Dipk1a Divergent protein kinase domain 1A in Mus musculus

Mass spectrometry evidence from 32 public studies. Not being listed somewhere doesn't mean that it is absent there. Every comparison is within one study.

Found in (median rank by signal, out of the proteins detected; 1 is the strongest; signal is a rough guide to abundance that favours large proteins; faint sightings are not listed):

* kidney glomerulus; #1500 of 8800 (1 study)
* MII oocytes; #2300 of 5200 (2 studies, 2000 to 2500)
* late 2-cell embryo; #2300 of 5200 (2 studies, 1800 to 2800)
* liver-recruited macrophages; #2200 of 4600 (1 study)
* late 1-cell embryo; #2700 of 5200 (2 studies, 2500 to 2900)
* primary neurons; #3800 of 9200 (1 study)
* lung fibroblasts; #3400 of 7100 (1 study)
* brain endothelial cells; #3700 of 7200 (1 study)
* IMG microglial cells; #4400 of 8100 (1 study)
* bone marrow inflammatory monocytes; #4100 of 6700 (1 study)
* bone marrow-derived macrophages; #4300 of 7200 (2 studies, 3900 to 4700)
* adipose tissue; #4300 of 6500 (1 study)
* CD4+ T cells; #4500 of 7100 (1 study)
* colon epithelial cells; #4800 of 7700 (1 study)
* subcutaneous adipose tissue; #5500 of 8700 (1 study)
* kidney; #6300 of 11000 (1 study)
* spinal cord macrophages; #5600 of 8400 (1 study)
* visceral adipose tissue; #5800 of 8700 (1 study)
* brain; #6300 of 9900 (1 study)
* liver; #6400 of 9700 (2 studies, 6200 to 6600)

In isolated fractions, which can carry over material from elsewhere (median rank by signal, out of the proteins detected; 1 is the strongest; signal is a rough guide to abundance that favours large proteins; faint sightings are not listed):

* brain microvessels, microvascular fragments; #1500 of 9100 (1 study)

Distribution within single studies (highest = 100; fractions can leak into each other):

* MII oocytes 100, late 1-cell embryo 87, late 2-cell embryo 84, morula 80, down to blastocyst 34

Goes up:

* Compound 27 Elovl1 inhibitor (7 days) vs vehicle, in membrane fraction of bone marrow cells from INR leukemic mice co-cultured with bone marrow endothelial cells: 2.5x (n=3)
* 4 weeks vs 1 week of age, in kidney of C57BL/6J mice: 2.2x (n=10)
* Slc6a6 (TauT) knockout vs wild type, in Lin-negative leukemia stem cells sorted from spleens of leukemic mice: 1.7x (n=5)
* hepatocyte-specific Atg7 knockout vs control, in cytoplasmic fraction of livers from 3-month-old C57BL/6 mice: 3.5x
* day 21 vs day 7 of osteogenic differentiation, in matrix vesicles isolated from extracellular matrix of MC3T3-E1 mouse osteoblast cultures: 1.4x (n=3)

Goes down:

* TLR9 ligand added vs none, in wild-type B cells stimulated with anti-IgM and anti-CD40, in splenic CD23+ B cells from mice, purified and stimulated in vitro: 1.4x (n=4)
* TLR9 ligand added vs none, in Rock1 knockout B cells stimulated with anti-IgM and anti-CD40, in splenic CD23+ B cells from mice, purified and stimulated in vitro: 1.3x (n=4)
* anti-CD40 + IL-4 (40 h) vs naive, in B cells purified from lymph nodes of adult C57BL/6 mice: 1.6x (n=3)
* anti-IgM (40 h) vs naive, in B cells purified from lymph nodes of adult C57BL/6 mice: 4.9x (n=3)
* anti-IgM + anti-CD40 (40 h) vs naive, in B cells purified from lymph nodes of adult C57BL/6 mice: quantified only in naive (n=3)
* anti-IgM + anti-CD40 + IL-4 (40 h) vs naive, in B cells purified from lymph nodes of adult C57BL/6 mice: 7.8x (n=3)
* anti-IgM + IL-4 (40 h) vs naive, in B cells purified from lymph nodes of adult C57BL/6 mice: 11x (n=3)
* FOXK1 overexpression vs empty vector, both activated with CD3/CD28 for 24 h, in primary CD4+ T cells from mice transduced with a Foxk1 vector vs primary CD4+ T cells from mice transduced with an empty vector: 1.5x (n=4)
* wild-type C. rodentium-attached cells (6 dpi) vs uninfected, in EpCAM+ colonic epithelial cells sorted from distal colon of C57BL/6 mice: 1.7x (n=3)
* CRM12 C. rodentium-attached cells (6 dpi) vs uninfected, in EpCAM+ colonic epithelial cells sorted from distal colon of C57BL/6 mice: 1.7x (n=3)
* wild-type Citrobacter rodentium infection vs uninfected, in intestinal epithelial cells isolated from the colon of mice: 1.5x (n=2)
* IL-4 vs untreated, in cultured primary mouse mast cells: 3.1x (n=4)
* IgE and IL-33 vs untreated, in cultured primary mouse mast cells: 1.7x (n=4)
* IL-4 and IL-33 vs untreated, in cultured primary mouse mast cells: 4x (n=4)
* IgE, IL-4 and IL-33 vs untreated, in cultured primary mouse mast cells: 2x (n=4)

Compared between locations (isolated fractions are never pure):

* MoVes vs small EVs, in extracellular vesicles from mouse 4T1 breast cancer cells: 6.9x higher (n=3)
* MoVes vs large EVs, in extracellular vesicles from mouse 4T1 breast cancer cells: 7.6x higher (n=3)
* pDC vs cDC1, in Mus musculus: quantified only in pDC (n=4)